== Culture supernatant proteins of Pseudomonas putida KT2440 after one day in M9 medium ==

The exoproteome is the set of proteins found outside the cells, here in the cell-free culture supernatant. It includes secreted proteins, shed surface structures such as flagella and the contents of outer membrane vesicles. Pseudomonas putida KT2440 was grown in M9 minimal medium for one day and supernatant proteins were identified by LC-MS/MS.

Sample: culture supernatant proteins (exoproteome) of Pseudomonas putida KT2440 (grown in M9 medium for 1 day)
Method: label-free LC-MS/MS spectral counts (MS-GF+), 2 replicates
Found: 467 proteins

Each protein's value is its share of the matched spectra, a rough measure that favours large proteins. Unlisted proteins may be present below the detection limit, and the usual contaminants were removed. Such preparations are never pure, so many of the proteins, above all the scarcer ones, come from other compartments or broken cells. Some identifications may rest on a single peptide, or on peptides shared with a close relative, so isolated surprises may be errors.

1. NP_746492.1 – flagellin FliC; 36%
2. NP_746490.1 – flagellar cap protein FliD; 7.1%
3. NP_746495.1 – flagellar hook-associated protein FlgK; 2.6%
4. NP_746494.1 – flagellar hook-associated protein FlgL; 2.2%
5. NP_745925.1 – hypothetical protein; 2%
6. NP_742534.1 – hypothetical protein; 1.9%
7. NP_744508.1 – spore coat U domain-containing protein; 1.8%
8. NP_743176.1 – sugar ABC transporter substrate-binding protein; 1.3%
9. NP_746509.1 – anti-sigma-28 factor FlgM; 1.2%
10. NP_746502.1 – flagellar hook protein FlgE; 1.1%
11. NP_742967.1 – surface adhesion protein; 1.1%
12. NP_743232.1 – amino acid ABC transporter substrate-binding protein; 0.83%
13. NP_743302.1 – ABC transporter substrate-binding protein; 0.81%
14. NP_746500.1 – flagellar basal body rod protein FlgF; 0.76%
15. NP_743345.1 – outer membrane protein H1; 0.69%
16. NP_744800.1 – phosphate ABC transporter substrate-binding protein; 0.65%
17. NP_747430.1 – phosphate ABC transporter substrate-binding protein; 0.64%
18. NP_746475.1 – flagellar hook-length control protein; 0.6%
19. NP_747492.1 – hypothetical protein; 0.59%
20. NP_742337.1 – surface adhesion protein; 0.54%
21. NP_743883.1 – ABC transporter substrate-binding protein; 0.52%
22. NP_746503.1 – flagellar basal body rod modification protein; 0.51%
23. NP_745233.1 – hypothetical protein; 0.51%
24. NP_742668.1 – OmpW family protein; 0.49%
25. NP_744239.1 – OmpF family protein; 0.49%
26. NP_746499.1 – flagellar basal body rod protein FlgG; 0.48%
27. NP_747282.1 – spermidine/putrescine ABC transporter substrate-binding protein; 0.46%
28. NP_746504.1 – flagellar basal body rod protein FlgC; 0.45%
29. NP_742395.1 – cystine transporter subunit; 0.44%
30. NP_746975.1 – azurin; 0.44%
31. dnaK – Chaperone protein DnaK; 0.43%
32. NP_742927.1 – hypothetical protein; 0.42%
33. NP_744602.1 – monosaccharide-transporting ATPase; 0.4%
34. NP_746304.1 – dihydrolipoamide dehydrogenase; 0.4%
35. NP_742449.1 – amino acid ABC transporter substrate-binding protein; 0.4%
36. NP_747483.1 – hypothetical protein; 0.38%
37. PP_4981 – UPF0312 protein PP_4981; 0.37%
38. NP_746491.1 – flagellin FlaG; 0.36%
39. NP_746597.1 – amino acid ABC transporter substrate-binding protein; 0.32%
40. NP_746142.1 – isocitrate dehydrogenase; 0.31%
41. NP_746520.1 – hypothetical protein; 0.31%
42. NP_742282.1 – metal ABC transporter substrate-binding protein; 0.3%
43. groEL – Chaperonin GroEL; 0.3%
44. NP_746650.1 – peptidyl-prolyl cis-trans isomerase A; 0.3%
45. NP_746972.1 – ABC transporter substrate-binding protein; 0.3%
46. NP_742402.1 – porin; 0.3%
47. fliE – Flagellar hook-basal body complex protein FliE; 0.3%
48. NP_743046.1 – peptide ABC transporter substrate-binding protein; 0.29%
49. NP_747493.1 – hypothetical protein; 0.28%
50. tig – Trigger factor; 0.27%
51. NP_743180.1 – porin; 0.26%
52. NP_742985.1 – phosphonate ABC transporter substrate-binding protein; 0.26%
53. NP_744611.1 – cold shock protein CspA; 0.26%
54. arcB – Ornithine carbamoyltransferase, catabolic; 0.25%
55. rplL – Large ribosomal subunit protein bL12; 0.25%
56. NP_745747.1 – hypothetical protein; 0.24%
57. tsf – Elongation factor Ts; 0.23%
58. NP_747186.1 – malic enzyme; 0.23%
59. NP_743457.1 – amino acid ABC transporter substrate-binding protein; 0.23%
60. NP_743043.1 – peptide ABC transporter substrate-binding protein; 0.22%
61. NP_746421.1 – sulfate ABC transporter substrate-binding protein; 0.21%
62. NP_744544.1 – hypothetical protein; 0.2%
63. NP_743122.1 – toluene tolerance family protein; 0.2%
64. NP_747316.1 – thioredoxin; 0.19%
65. NP_747297.1 – iron ABC transporter substrate-binding protein; 0.19%
66. NP_745729.1 – amino acid ABC transporter substrate-binding protein; 0.19%
67. NP_742463.1 – glycine/betaine ABC transporter substrate-binding protein; 0.19%
68. NP_747404.1 – endoribonuclease; 0.19%
69. NP_743675.1 – hypothetical protein; 0.18%
70. NP_743816.1 – hypothetical protein; 0.18%
71. tufB – Elongation factor Tu-B; 0.18%
72. ndk – Nucleoside diphosphate kinase; 0.17%
73. NP_747266.1 – NLPA lipoprotein; 0.17%
74. atpD – ATP synthase subunit beta; 0.17%
75. atpA – ATP synthase subunit alpha; 0.17%
76. NP_746505.1 – flagellar basal-body rod protein FlgB; 0.17%
77. ilvC – Ketol-acid reductoisomerase (NADP(+)); 0.16%
78. NP_745958.1 – molybdenum ABC transporter substrate-binding protein; 0.16%
79. groES – Co-chaperonin GroES; 0.16%
80. NP_742297.1 – DsbA family thiol:disulfide interchange protein; 0.16%
81. lolA – Outer-membrane lipoprotein carrier protein; 0.16%
82. NP_743366.1 – porin; 0.15%
83. NP_747257.1 – hypothetical protein; 0.15%
84. NP_747272.1 – sulfate ABC transporter substrate-binding protein; 0.15%
85. NP_746334.1 – outer membrane ferripyoverdine receptor; 0.15%
86. NP_742578.1 – polyamine ABC transporter substrate-binding protein; 0.14%
87. NP_747281.1 – spermidine/putrescine ABC transporter substrate-binding protein; 0.14%
88. eno – Enolase; 0.14%
89. NP_743146.1 – cold-shock domain-contain protein; 0.14%
90. NP_743644.1 – polyamine ABC transporter substrate-binding protein; 0.13%
91. NP_746302.1 – succinyl-CoA synthetase subunit alpha; 0.13%
92. NP_746653.1 – hypothetical protein; 0.13%
93. NP_742435.1 – porin; 0.13%
94. NP_747478.1 – hypothetical protein; 0.13%
95. tufA – Elongation factor Tu-A; 0.13%
96. surA – Chaperone SurA; 0.13%
97. NP_745047.1 – peptidyl-prolyl cis-trans isomerase B; 0.12%
98. NP_746729.1 – fumarylacetoacetase; 0.12%
99. pgk – Phosphoglycerate kinase; 0.12%
100. NP_744471.1 – outer membrane lipoprotein OprI; 0.12%
101. NP_742372.1 – hypothetical protein; 0.12%
102. NP_744140.1 – aspartate-semialdehyde dehydrogenase; 0.12%
103. NP_742926.1 – hypothetical protein; 0.12%
104. glyA2 – Serine hydroxymethyltransferase 2; 0.12%
105. rplY – Large ribosomal subunit protein bL25; 0.11%
106. efp – Elongation factor P; 0.11%
107. NP_746084.1 – hypothetical protein; 0.11%
108. gpmI – 2,3-bisphosphoglycerate-independent phosphoglycerate mutase; 0.11%
109. NP_747477.1 – hypothetical protein; 0.11%
110. NP_743115.1 – hypothetical protein; 0.11%
111. frr – Ribosome-recycling factor; 0.11%
112. NP_743897.1 – glycine betaine ABC transporter substrate-binding protein; 0.11%
113. NP_746318.1 – electron transfer flavoprotein subunit alpha; 0.1%
114. NP_743795.1 – oxidoreductase FAD/NAD(P)-binding domain-containing protein; 0.1%
115. NP_743370.1 – DNA-binding stress protein; 0.1%
116. NP_743260.1 – cold-shock domain-contain protein; 0.1%
117. NP_743136.1 – histone family protein DNA-binding protein; 0.1%
118. NP_742266.1 – oligopeptidase A; 0.1%
119. NP_743846.1 – aromatic hydrocarbon degradation protein; 0.1%
120. NP_746234.1 – NolW domain-containing protein; 0.1%
121. NP_746816.1 – transport-associated protein; 0.097%
122. NP_745695.1 – glycine betaine ABC transporter substrate-binding protein; 0.097%
123. NP_743705.1 – hypothetical protein; 0.097%
124. NP_743779.1 – peptidase M23B; 0.097%
125. NP_743245.1 – anti-oxidant AhpCTSA family protein; 0.094%
126. NP_744167.1 – aminopeptidase; 0.091%
127. NP_744452.1 – histone family protein DNA-binding protein; 0.091%
128. NP_747125.1 – amino acid ABC transporter substrate-binding protein; 0.091%
129. ansB – Glutaminase-asparaginase; 0.091%
130. NP_742708.1 – aldehyde dehydrogenase; 0.091%
131. NP_743820.1 – hypothetical protein; 0.088%
132. katG – Catalase-peroxidase; 0.088%
133. NP_743724.1 – HK97 family phage major capsid protein; 0.088%
134. NP_743044.1 – porin; 0.088%
135. fusA – Elongation factor G 1; 0.088%
136. glcB – Malate synthase G; 0.088%
137. NP_746141.1 – isocitrate dehydrogenase; 0.085%
138. NP_743659.1 – OmpA/MotB domain-containing protein; 0.085%
139. NP_745648.1 – branched-chain amino acid aminotransferase; 0.085%
140. rplE – Large ribosomal subunit protein uL5; 0.085%
141. NP_746985.1 – iron ABC transporter substrate-binding protein; 0.082%
142. ribH – 6,7-dimethyl-8-ribityllumazine synthase; 0.082%
143. NP_744512.1 – spore coat U domain-containing protein; 0.082%
144. NP_747481.1 – copper resistance protein A; 0.081%
145. NP_744529.1 – hypothetical protein; 0.081%
146. NP_746295.1 – dienelactone hydrolase; 0.078%
147. argC1 – N-acetyl-gamma-glutamyl-phosphate reductase 1; 0.075%
148. NP_743184.1 – 6-phosphogluconolactonase; 0.075%
149. NP_742425.1 – LysM domain/BON superfamily protein; 0.075%
150. NP_744123.1 – aromatic amino acid aminotransferase; 0.072%
151. NP_745772.1 – sulfonate ABC transporter substrate-binding protein; 0.072%
152. NP_743170.1 – glyceraldehyde-3-phosphate dehydrogenase, type I; 0.072%
153. NP_743344.1 – dienelactone hydrolase; 0.072%
154. NP_745969.1 – alcohol dehydrogenase; 0.072%
155. NP_743154.1 – hypothetical protein; 0.072%
156. NP_744171.1 – hypothetical protein; 0.069%
157. NP_742920.1 – hypothetical protein; 0.069%
158. NP_744507.1 – spore coat U domain-containing protein; 0.069%
159. NP_742475.1 – membrane dipeptidase; 0.069%
160. pal – Peptidoglycan-associated lipoprotein; 0.069%
161. NP_746162.1 – allantoate amidohydrolase; 0.069%
162. NP_747420.1 – hypothetical protein; 0.066%
163. rpmC – Large ribosomal subunit protein uL29; 0.066%
164. NP_746629.1 – TolC family type I secretion outer membrane protein; 0.066%
165. NP_743587.1 – sigma E regulatory protein MucB/RseB; 0.063%
166. rplI – Large ribosomal subunit protein bL9; 0.063%
167. NP_742845.1 – FKBP-type peptidylprolyl isomerase; 0.063%
168. NP_746768.1 – gamma-glutamyltransferase; 0.063%
169. NP_745223.1 – peptidyl-prolyl cis-trans isomerase; 0.063%
170. grpE – Protein GrpE; 0.063%
171. NP_746235.1 – isocitrate lyase; 0.063%
172. cpoB – Cell division coordinator CpoB; 0.063%
173. rplF – Large ribosomal subunit protein uL6; 0.063%
174. NP_746702.1 – hypothetical protein; 0.06%
175. NP_747174.1 – hypothetical protein; 0.06%
176. hisD – Histidinol dehydrogenase; 0.06%
177. NP_747489.1 – hypothetical protein; 0.057%
178. rpsG – Small ribosomal subunit protein uS7; 0.056%
179. NP_746941.1 – hypothetical protein; 0.056%
180. rplA – Large ribosomal subunit protein uL1; 0.056%
181. NP_742818.1 – amino acid ABC transporter substrate-binding protein; 0.056%
182. NP_747437.1 – phosphoribosylaminoimidazole carboxylase catalytic subunit; 0.056%
183. hpf – Ribosome hibernation promoting factor; 0.056%
184. rplB – Large ribosomal subunit protein uL2; 0.056%
185. NP_746914.1 – iojap family protein; 0.053%
186. NP_744509.1 – spore coat U domain-containing protein; 0.053%
187. trpA – Tryptophan synthase alpha chain; 0.053%
188. rplV – Large ribosomal subunit protein uL22; 0.053%
189. NP_742750.1 – hypothetical protein; 0.05%
190. tpiA – Triosephosphate isomerase; 0.05%
191. tolB – Tol-Pal system protein TolB; 0.05%
192. NP_742947.1 – thioredoxin reductase; 0.047%
193. rpsH – Small ribosomal subunit protein uS8; 0.047%
194. NP_746680.1 – cysteine synthase A; 0.047%
195. NP_746518.1 – dihydrolipoamide dehydrogenase; 0.047%
196. acpP – Acyl carrier protein; 0.047%
197. greA – Transcription elongation factor GreA; 0.047%
198. hutH – Histidine ammonia-lyase; 0.047%
199. NP_746447.1 – purine-binding chemotaxis protein CheW; 0.047%
200. sodB – Superoxide dismutase [Fe]; 0.047%
201. rplS – Large ribosomal subunit protein bL19; 0.047%
202. rplO – Large ribosomal subunit protein uL15; 0.047%
203. NP_746821.1 – transcription elongation factor NusA; 0.044%
204. NP_746802.1 – C4-type zinc finger DksA/TraR family protein; 0.044%
205. NP_746280.1 – hypothetical protein; 0.044%
206. pyrC – Dihydroorotase; 0.044%
207. NP_743292.1 – hypothetical protein; 0.044%
208. NP_745934.1 – hypothetical protein; 0.044%
209. NP_742937.1 – FKBP-type peptidylprolyl isomerase; 0.044%
210. NP_745723.1 – redoxin domain-containing protein; 0.044%
211. eco – Ecotin; 0.044%
212. NP_742401.1 – taurine ABC transporter substrate-binding protein; 0.041%
213. pnp – Polyribonucleotide nucleotidyltransferase; 0.041%
214. NP_744720.1 – hypothetical protein; 0.041%
215. rplR – Large ribosomal subunit protein uL18; 0.041%
216. hutU – Urocanate hydratase; 0.041%
217. NP_742581.1 – ribulose-phosphate 3-epimerase; 0.041%
218. glaH – Glutarate 2-hydroxylase; 0.041%
219. NP_742647.1 – catalase; 0.041%
220. rplW – Large ribosomal subunit protein uL23; 0.041%
221. ppa – Inorganic pyrophosphatase; 0.041%
222. sucC – Succinate--CoA ligase [ADP-forming] subunit beta; 0.041%
223. NP_745250.1 – hypothetical protein; 0.041%
224. NP_745002.1 – hypothetical protein; 0.038%
225. NP_745270.1 – polysaccharide export protein; 0.038%
226. NP_746151.1 – alpha/beta hydrolase; 0.038%
227. leuB – 3-isopropylmalate dehydrogenase; 0.038%
228. NP_744520.1 – sulfite reductase hemoprotein subunit beta; 0.038%
229. NP_746838.1 – Fur family ferric uptake regulator; 0.038%
230. NP_746854.1 – amino acid ABC transporter substrate-binding protein; 0.038%
231. pedE – Quinoprotein alcohol dehydrogenase PedE; 0.038%
232. NP_744344.1 – polyamine ABC transporter substrate-binding protein; 0.038%
233. rplQ – Large ribosomal subunit protein bL17; 0.038%
234. NP_742914.1 – lipoprotein; 0.038%
235. NP_746353.1 – disulfide isomerase/thiol-disulfide oxidase; 0.038%
236. NP_745152.1 – hypothetical protein; 0.038%
237. NP_744510.1 – type 1 pili usher pathway chaperone CsuC; 0.038%
238. NP_743045.1 – peptide ABC transporter substrate-binding protein; 0.035%
239. coaD – Phosphopantetheine adenylyltransferase; 0.035%
240. NP_742934.1 – OmpA/MotB domain-containing protein; 0.035%
241. NP_746798.1 – hypothetical protein; 0.035%
242. NP_742911.1 – hypothetical protein; 0.035%
243. csrA – Translational regulator CsrA; 0.035%
244. NP_746541.1 – amino acid ABC transporter substrate-binding protein; 0.035%
245. NP_746319.1 – electron transfer flavoprotein subunit beta; 0.035%
246. NP_747414.1 – histone family protein DNA-binding protein; 0.035%
247. fabV – Enoyl-[acyl-carrier-protein] reductase [NADH]; 0.035%
248. NP_744387.1 – peptidase M24; 0.035%
249. NP_744186.1 – dihydrodipicolinate synthetase; 0.035%
250. NP_743588.1 – protease Do; 0.034%
251. estP – Esterase EstP; 0.034%
252. ppnP – Pyrimidine/purine nucleoside phosphorylase; 0.034%
253. NP_744308.1 – plastocyanin/azurin family copper binding protein; 0.034%
254. NP_744673.1 – O-acetylhomoserine aminocarboxypropyltransferase; 0.032%
255. mqo2 – Probable malate:quinone oxidoreductase 2; 0.031%
256. rpmD – Large ribosomal subunit protein uL30; 0.031%
257. rpsO – Small ribosomal subunit protein uS15; 0.031%
258. NP_743928.2 – 30S ribosomal protein S1; 0.031%
259. NP_745951.1 – UTP-glucose-1-phosphate uridylyltransferase; 0.031%
260. rpsI – Small ribosomal subunit protein uS9; 0.031%
261. NP_744494.1 – hypothetical protein; 0.031%
262. rplD – Large ribosomal subunit protein uL4; 0.031%
263. NP_744366.1 – enoyl-CoA hydratase; 0.028%
264. NP_743818.1 – dehydrogenase subunit; 0.028%
265. NP_747384.1 – peptide ABC transporter substrate-binding protein; 0.028%
266. NP_746265.1 – peptide ABC transporter substrate-binding protein; 0.028%
267. NP_743159.1 – hypothetical protein; 0.028%
268. NP_746140.1 – cold-shock protein CspD; 0.028%
269. NP_746909.1 – rare lipoprotein A family; 0.028%
270. htpG – Chaperone protein HtpG; 0.028%
271. NP_743843.1 – glutathione peroxidase; 0.028%
272. NP_743790.1 – hypothetical protein; 0.028%
273. rpoC – DNA-directed RNA polymerase subunit beta'; 0.028%
274. rpsQ – Small ribosomal subunit protein uS17; 0.028%
275. NP_745012.1 – Cro/CI family transcriptional regulator; 0.028%
276. NP_746826.1 – ATP-dependent metalloprotease FtsH; 0.028%
277. algF – Alginate biosynthesis protein AlgF; 0.028%
278. NP_747333.1 – hypothetical protein; 0.028%
279. NP_745758.1 – isoquinoline 1-oxidoreductase subunit beta; 0.028%
280. rpoB – DNA-directed RNA polymerase subunit beta; 0.028%
281. rpsE – Small ribosomal subunit protein uS5; 0.028%
282. NP_743645.1 – hypothetical protein; 0.025%, detected in 1 of 2
283. NP_745091.1 – transcriptional regulator MvaT, P16 subunit; 0.025%
284. NP_746034.1 – hypothetical protein; 0.025%
285. NP_745291.1 – polyamine ABC transporter substrate-binding protein; 0.025%
286. NP_745944.1 – polyamine ABC transporter substrate-binding protein; 0.025%
287. NP_744587.1 – alkyl hydroperoxide reductase; 0.025%
288. rplM – Large ribosomal subunit protein uL13; 0.025%
289. NP_742296.1 – cytochrome c4; 0.025%
290. NP_743817.1 – hypothetical protein; 0.025%
291. ilvD – Dihydroxy-acid dehydratase; 0.025%
292. NP_743482.1 – transport-associated protein; 0.025%
293. NP_743160.1 – carbamate kinase; 0.025%
294. NP_744346.1 – hypothetical protein; 0.025%
295. NP_743282.1 – OmpA/MotB domain-containing protein; 0.025%
296. NP_747196.1 – pyrroline-5-carboxylate reductase; 0.025%
297. rpmB – Large ribosomal subunit protein bL28; 0.025%
298. NP_744488.1 – bifunctional aconitate hydratase 2/2-methylisocitrate dehydratase; 0.025%
299. rplP – Large ribosomal subunit protein uL16; 0.025%
300. NP_742767.1 – FKBP-type peptidylprolyl isomerase; 0.025%
301. NP_746612.2 – hypothetical protein; 0.025%
302. NP_742292.1 – hypothetical protein; 0.025%
303. rpoA – DNA-directed RNA polymerase subunit alpha; 0.025%
304. rplC – Large ribosomal subunit protein uL3; 0.025%
305. NP_747200.1 – hypothetical protein; 0.022%
306. ihfA – Integration host factor subunit alpha; 0.022%
307. PP_4802 – UPF0250 protein PP_4802; 0.022%
308. NP_745633.1 – endoribonuclease L-PSP; 0.022%
309. clpP – ATP-dependent Clp protease proteolytic subunit; 0.022%
310. NP_743757.1 – outer membrane chaperone Skp; 0.022%
311. NP_745949.1 – glutathione reductase; 0.022%
312. NP_743730.1 – major tail protein; 0.022%
313. NP_743398.1 – lipoprotein; 0.022%
314. atpG – ATP synthase gamma chain; 0.022%
315. NP_747335.1 – nitrogen regulatory protein P-II; 0.022%
316. serC – Phosphoserine aminotransferase; 0.022%
317. phhB – Pterin-4-alpha-carbinolamine dehydratase; 0.022%
318. lpxC – UDP-3-O-acyl-N-acetylglucosamine deacetylase; 0.022%
319. metK – S-adenosylmethionine synthase; 0.022%
320. NP_746900.1 – rare lipoprotein B; 0.022%
321. NP_745225.1 – PEBP family protein; 0.022%
322. rpsS – Small ribosomal subunit protein uS19; 0.022%
323. NP_746311.1 – type II citrate synthase; 0.022%
324. rpsF – Small ribosomal subunit protein bS6; 0.022%
325. NP_746884.2 – AMP nucleosidase; 0.019%, detected in 1 of 2
326. NP_746548.1 – hypothetical protein; 0.019%
327. NP_747484.1 – two component heavy metal response transcriptional regulator; 0.019%
328. adk – Adenylate kinase; 0.019%
329. aroQ1 – 3-dehydroquinate dehydratase 1; 0.019%
330. NP_743655.1 – lipoprotein; 0.019%
331. NP_742836.1 – glutamate dehydrogenase; 0.019%
332. NP_743912.1 – hypothetical protein; 0.019%
333. NP_745700.1 – hypothetical protein; 0.019%
334. NP_743691.1 – hypothetical protein; 0.019%
335. orn – Oligoribonuclease; 0.019%
336. NP_743185.1 – keto-hydroxyglutarate-aldolase/keto-deoxy- phosphogluconate aldolase; 0.019%
337. rpsR – Small ribosomal subunit protein bS18; 0.019%
338. apaG – Protein ApaG; 0.019%
339. NP_742759.1 – beta alanine--pyruvate transaminase; 0.019%
340. NP_745908.1 – pyrroline-5-carboxylate reductase; 0.019%
341. purD – Phosphoribosylamine--glycine ligase; 0.019%
342. NP_742998.1 – hypothetical protein; 0.019%
343. rpsP – Small ribosomal subunit protein bS16; 0.019%
344. NP_745125.1 – Tn4652, cointegrate resolution protein S; 0.019%
345. NP_742840.1 – hypothetical protein; 0.019%
346. NP_742506.1 – pyruvate dehydrogenase subunit E1; 0.019%
347. NP_743525.1 – transcriptional regulator MvaT, P16 subunit; 0.019%
348. NP_742290.1 – ABC transporter substrate-binding protein; 0.019%
349. infA – Translation initiation factor IF-1; 0.016%
350. apeB – Probable M18 family aminopeptidase 2; 0.016%
351. NP_745791.1 – cytosine/purines uracil thiamine allantoin permease; 0.016%
352. NP_745482.1 – nickel ABC transporter substrate-binding protein; 0.016%
353. NP_746489.1 – flagellar protein FliS; 0.016%
354. NP_747147.1 – glutamine synthetase, type I; 0.016%
355. NP_743597.1 – hypothetical protein; 0.016%
356. NP_747359.1 – aldehyde dehydrogenase; 0.016%
357. clpB – Chaperone protein ClpB; 0.016%
358. NP_743103.1 – pmbA protein; 0.016%
359. NP_743367.1 – histidine triad (HIT) protein; 0.016%
360. NP_744472.1 – hypothetical protein; 0.016%
361. NP_747303.1 – hypothetical protein; 0.016%
362. NP_746169.1 – 6-phosphogluconate dehydrogenase; 0.016%
363. NP_746031.1 – hypothetical protein; 0.016%
364. NP_742872.1 – isochorismatase superfamily hydrolase; 0.016%
365. NP_747447.1 – pyruvate carboxylase subunit B; 0.016%
366. NP_743552.1 – LysR family transcriptional regulator; 0.016%
367. NP_743485.1 – LppC family lipoprotein; 0.016%
368. NP_744168.1 – BNR repeat-containing protein; 0.016%
369. NP_744570.1 – alkylhydroperoxidase; 0.016%
370. NP_746956.1 – PsiF repeat protein; 0.016%
371. NP_746496.1 – flagellar rod assembly protein FlgJ; 0.016%
372. NP_742405.1 – aliphatic sulfonate ABC transporter substrate-binding protein; 0.016%
373. NP_747093.1 – response regulator receiver protein; 0.016%
374. NP_745895.1 – transcriptional regulator MvaT, P16 subunit; 0.016%
375. rplT – Large ribosomal subunit protein bL20; 0.016%
376. NP_746614.1 – hypothetical protein; 0.016%
377. NP_743823.1 – hypothetical protein; 0.013%, detected in 1 of 2
378. NP_743397.1 – dihydrodipicolinate synthase; 0.013%
379. NP_746478.1 – anti-sigma-factor antagonist; 0.013%
380. NP_746616.1 – nitroreductase; 0.013%
381. NP_744634.1 – Oye family NADH-dependent flavin oxidoreductase; 0.013%
382. NP_742574.1 – hypothetical protein; 0.013%
383. rpmF – Large ribosomal subunit protein bL32; 0.013%
384. rplX – Large ribosomal subunit protein uL24; 0.013%
385. argG – Argininosuccinate synthase; 0.013%
386. NP_742608.1 – transcription antitermination protein NusG; 0.013%
387. NP_742550.1 – amine oxidase; 0.013%
388. NP_744347.1 – glucose sorbosone dehydrogenase; 0.013%
389. NP_744350.1 – alpha/beta hydrolase; 0.013%
390. rpsK – Small ribosomal subunit protein uS11; 0.013%
391. NP_747101.1 – dihydroorotase; 0.013%
392. pdxJ – Pyridoxine 5'-phosphate synthase; 0.013%
393. NP_743665.1 – hypothetical protein; 0.013%
394. rpmA – Large ribosomal subunit protein bL27; 0.013%
395. NP_746963.1 – hypothetical protein; 0.013%
396. NP_747191.1 – sporulation domain-containing protein; 0.013%
397. rpsU – Small ribosomal subunit protein bS21; 0.013%
398. atpC – ATP synthase epsilon chain; 0.013%
399. rpsN – Small ribosomal subunit protein uS14; 0.013%
400. NP_747068.1 – transketolase; 0.013%
401. NP_745414.1 – porin; 0.013%
402. NP_743179.1 – sugar ABC transporter ATP-binding protein; 0.013%
403. rplN – Large ribosomal subunit protein uL14; 0.013%
404. NP_744296.1 – hypothetical protein; 0.013%
405. NP_743483.1 – phosphoheptose isomerase; 0.013%
406. NP_743462.1 – hypothetical protein; 0.013%
407. NP_743243.1 – bacterioferritin; 0.013%
408. nfuA – Fe/S biogenesis protein NfuA; 0.013%
409. PP_2084 – Putative 4-hydroxy-4-methyl-2-oxoglutarate aldolase; 0.013%
410. davD – Glutarate-semialdehyde dehydrogenase; 0.013%
411. NP_747480.1 – copper resistance B; 0.012%
412. NP_743811.1 – cysteine synthase B; 0.012%
413. NP_745662.1 – hypothetical protein; 0.012%
414. NP_746054.1 – sterol-binding domain-containing protein; 0.012%
415. NP_746305.1 – dihydrolipoamide succinyltransferase; 0.0095%, detected in 1 of 2
416. NP_744014.1 – OsmC family protein; 0.0095%, detected in 1 of 2
417. rpsJ – Small ribosomal subunit protein uS10; 0.0095%, detected in 1 of 2
418. NP_744998.1 – hypothetical protein; 0.0095%, detected in 1 of 2
419. argJ – Arginine biosynthesis bifunctional protein ArgJ; 0.0095%, detected in 1 of 2
420. aroB – 3-dehydroquinate synthase; 0.0095%, detected in 1 of 2
421. NP_747442.1 – polyamine ABC transporter substrate-binding protein; 0.0095%, detected in 1 of 2
422. gcvH2 – Glycine cleavage system H protein 2; 0.0094%
423. NP_747254.1 – fumarylacetoacetate (FAA) hydrolase; 0.0094%
424. NP_745682.1 – PAS/PAC sensor hybrid histidine kinase; 0.0094%
425. chrR – Quinone reductase; 0.0094%
426. NP_747063.1 – fructose-1,6-bisphosphate aldolase; 0.0094%
427. NP_743639.1 – gamma-aminobutyraldehyde dehydrogenase; 0.0094%
428. NP_746995.1 – HflK protein; 0.0094%
429. NP_746307.1 – succinate dehydrogenase iron-sulfur subunit; 0.0094%
430. NP_743731.1 – hypothetical protein; 0.0094%
431. NP_743974.1 – methyl-accepting chemotaxis sensory transducer; 0.0094%
432. NP_745057.1 – delta-aminolevulinic acid dehydratase; 0.0094%
433. NP_745289.1 – hypothetical protein; 0.0094%
434. NP_746232.1 – hypothetical protein; 0.0094%
435. NP_746241.1 – NADH dehydrogenase subunit E; 0.0094%
436. NP_745874.1 – hypothetical protein; 0.0094%
437. NP_746455.1 – response regulator receiver protein; 0.0094%
438. NP_744997.1 – hypothetical protein; 0.0094%
439. sthA – Soluble pyridine nucleotide transhydrogenase; 0.0094%
440. NP_745151.1 – hypothetical protein; 0.0094%
441. NP_742722.1 – acetyl-CoA carboxylase biotin carboxyl carrier protein subunit; 0.0094%
442. NP_746165.1 – dihydropyrimidine dehydrogenase; 0.0094%
443. rplK – Large ribosomal subunit protein uL11; 0.0094%
444. allA – Ureidoglycolate lyase; 0.0094%
445. tal – Transaldolase; 0.0094%
446. NP_743233.1 – hypothetical protein; 0.0094%
447. NP_743756.1 – surface antigen family outer membrane protein; 0.0094%
448. arcA – Arginine deiminase; 0.0094%
449. NP_743117.1 – YrbI family phosphatase; 0.0094%
450. rplJ – Large ribosomal subunit protein uL10; 0.0094%
451. NP_742699.1 – hypothetical protein; 0.0094%
452. NP_746308.1 – succinate dehydrogenase flavoprotein subunit; 0.0094%
453. hemL – Glutamate-1-semialdehyde 2,1-aminomutase; 0.0094%
454. NP_747178.1 – sporulation domain-containing protein; 0.0094%
455. NP_746742.1 – hypothetical protein; 0.0094%
456. NP_742672.1 – hypothetical protein; 0.0094%
457. argD – Acetylornithine aminotransferase; 0.0094%
458. NP_744763.1 – FHA domain-containing protein; 0.0094%
459. purM – Phosphoribosylformylglycinamidine cyclo-ligase; 0.0094%
460. NP_743242.1 – glutaredoxin-like protein; 0.0094%
461. NP_742257.1 – hypothetical protein; 0.0094%
462. NP_746890.1 – Sel1 domain-containing protein repeat-containing protein; 0.0094%
463. NP_745953.1 – cytochrome c-type protein; 0.0093%, detected in 1 of 2
464. NP_743700.1 – hypothetical protein; 0.0093%, detected in 1 of 2
465. rplU – Large ribosomal subunit protein bL21; 0.0093%, detected in 1 of 2
466. NP_743081.1 – NADH:flavin oxidoreductase; 0.0093%, detected in 1 of 2
467. NP_747283.1 – aminotransferase; 0.0093%, detected in 1 of 2

Flagellin FliC and the flagellar cap, hook and rod proteins dominate, reflecting shed flagella. Periplasmic substrate-binding proteins of ABC transporters and outer membrane proteins such as OmpF, OmpW and porins are also prominent, as expected for material released with outer membrane vesicles. Cytoplasmic proteins such as DnaK and GroEL are also present, which may come from vesicle cargo or some cell lysis.